**EFT1 – Elongation factor 2, Saccharomyces cerevisiae [P32324]**

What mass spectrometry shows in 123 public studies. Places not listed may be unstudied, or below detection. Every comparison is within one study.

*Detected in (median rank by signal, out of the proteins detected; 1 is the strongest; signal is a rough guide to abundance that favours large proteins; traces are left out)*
- cultured cells — rank 15 of 2500 (96 studies, middle half 10 to 27)
- meiotic cells — rank 24 of 2600 (1 study)
- colonies — rank 25 of 2500 (1 study)
- yeast bread (Triticum aestivum with Saccharomyces cerevisiae) — rank 96 of 1400 (1 study)

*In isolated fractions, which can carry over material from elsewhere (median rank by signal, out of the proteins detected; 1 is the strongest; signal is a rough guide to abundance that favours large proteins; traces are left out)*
- cultured cells, crude membranes — rank 4 of 3500 (1 study)
- cultured cells, insoluble fraction — rank 10 of 3000 (2 studies, 9 to 10)
- cultured cells, soluble fraction — rank 12 of 2200 (4 studies, 8 to 15)
- cultured cells, nucleus — rank 19 of 3400 (2 studies, 17 to 21)
- cultured cells, ribosomes — rank 28 of 1900 (1 study)
- cultured cells, chromatin — rank 50 of 4300 (2 studies, 46 to 53)
- cultured cells, pellet fraction (high molecular weight complexes) — rank 22 of 830 (1 study)
- cultured cells, polysome fraction F2 (disomes) — rank 26 of 920 (1 study)
- cultured cells, monosome fraction F1 — rank 27 of 1000 (1 study)
- cultured cells, 78,000 g pellet — rank 48 of 2800 (1 study)
- cultured cells, carbonate-washed membranes — rank 49 of 2900 (1 study)
- cultured cells, 24,000 g pellet — rank 58 of 3400 (1 study)
- cultured cells, 12,000 g pellet — rank 67 of 3600 (1 study)
- cultured cells, vacuoles — rank 50 of 1600 (4 studies, 16 to 220)
- cultured cells, 6,000 g pellet — rank 80 of 4000 (1 study)
- cultured cells, polysome fraction F3 — rank 37 of 840 (1 study)
- cultured cells, polysome fraction F4 — rank 39 of 810 (1 study)
- cultured cells, 1,000 g pellet — rank 86 of 3900 (1 study)
- cultured cells, cytosol — rank 71 of 2600 (1 study)
- cultured cells, heavy polysome fraction F5 — rank 37 of 680 (1 study)
- cultured cells, 3,000 g pellet — rank 100 of 3900 (1 study)
- cultured cells, ER membranes, Rtn1 immunoisolation — rank 160 of 2300 (1 study)
- cultured cells, mitochondria — rank 180 of 2700 (6 studies, 15 to 300)
- cultured cells, size-exclusion fraction 5 (high molecular weight) — rank 92 of 610 (1 study)
- cultured cells, size-exclusion fraction 6 (high molecular weight) — rank 92 of 580 (1 study)
- cultured cells, vacuolar membrane — rank 320 of 2600 (1 study)

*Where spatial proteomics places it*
- cytosol — yeast cells

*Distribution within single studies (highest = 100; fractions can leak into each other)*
- fractions of cultured cells: crude membranes 100, whole 64, carbonate-washed membranes 35, ER membranes, Rtn1 immunoisolation 21
- fractions of cultured cells: 100 kDa filter retentate 100, 50 kDa filter retentate 66, 30 kDa filter retentate 20
- fractions of cultured cells: 78,000 g pellet 100, 24,000 g pellet 36, cytosol 30, 1,000 g pellet 21, down to 6,000 g pellet 14

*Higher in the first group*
- chromatin fraction of alpha-factor G1-arrested Saccharomyces cerevisiae cells | Zeocin vs untreated, in wild-type cells | 1.3x (n=3)
- sucrose gradient fractions of formaldehyde-crosslinked cytoplasmic extracts from Saccharomyces cerevisiae BY4741 cells | 0.45 mM H2O2 (15 min) vs untreated, monosome fraction | 6.1x (n=4)
- sucrose gradient fractions of formaldehyde-crosslinked cytoplasmic extracts from Saccharomyces cerevisiae BY4741 cells | 10 mM 3-AT (15 min) vs untreated, monosome fraction | 5x (n=4)

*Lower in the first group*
- soluble fraction of Saccharomyces cerevisiae cultures | 42 °C for 30 min then recovery at 25 °C vs 25 °C | 1.5x (n=3)
- Saccharomyces cerevisiae cells | ethanol vs glucose as carbon source, wild type | 1.6x (n=4)

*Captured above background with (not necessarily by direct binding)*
- anti-myc immunoprecipitates from Saccharomyces cerevisiae cells | Nhp2-myc pull-down vs control pull-down | quantified only in Nhp2-myc IP (n=3)
- anti-Myc pull-downs from Saccharomyces cerevisiae cells | Myc-tagged wild-type Stm1 pull-down vs control pull-down | 3.4x (n=3)
- anti-FLAG pull-downs from Saccharomyces cerevisiae cells | FLAG-tagged Jlp2 pull-down vs HA-tagged Jlp2 control | 6.5x (n=4)

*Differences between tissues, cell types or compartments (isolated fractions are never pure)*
- high-speed sedimentation fractions of cross-linked lysate of Saccharomyces cerevisiae cells expressing Myc-tagged Tpk3 | pellet vs supernatant fraction, unstressed | 1.9x lower (n=3)
- Saccharomyces cerevisiae cells expressing Elo3 bait grown in SCD complete medium | Elo3-isolated ER membranes vs whole cell lysate | 2.3x lower (n=3)
- Saccharomyces cerevisiae cells expressing Rtn1 bait grown in SCD complete medium | Rtn1-isolated ER membranes vs whole cell lysate | 2.3x lower (n=3)

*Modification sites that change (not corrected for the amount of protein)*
- S572 phosphorylation (P32324): Saccharomyces cerevisiae cells grown in SD medium | 8 days of starvation vs exponential growth, both untreated | 2.9x higher (n=3)
- S572 phosphorylation (P32324): Saccharomyces cerevisiae BY4741 cells | starvation vs exponential growth | 7.3x higher (n=2)
- S577 phosphorylation (P32324): Saccharomyces cerevisiae wild-type cells grown in synthetic dextrose complete medium | nitrogen starvation vs exponential growth, wild type | 1.6x higher (n=6)
- S579 phosphorylation (P32324): Saccharomyces cerevisiae cells grown in SD medium | PKA inhibitor vs untreated, in exponential growth | 6.4x lower (n=3)
- S579 phosphorylation (P32324): Saccharomyces cerevisiae wild-type cells grown in synthetic dextrose complete medium | nitrogen starvation vs exponential growth, wild type | 3.7x lower (n=6)
- T36 phosphorylation (P32324): Saccharomyces cerevisiae wild-type cells grown in synthetic dextrose complete medium | nitrogen starvation vs exponential growth, wild type | 1.9x higher (n=6)
- T5 phosphorylation (P32324): Saccharomyces cerevisiae wild-type cells grown in synthetic dextrose complete medium | nitrogen starvation vs exponential growth, wild type | 1.6x higher (n=6)
- T763 phosphorylation (P32324): Saccharomyces cerevisiae cells grown in SD medium | 8 days of starvation vs exponential growth, both untreated | 3x higher (n=3)
- T763 phosphorylation (P32324): Saccharomyces cerevisiae cells grown in SD medium | heat shock vs exponential growth, both untreated | 4x higher (n=3)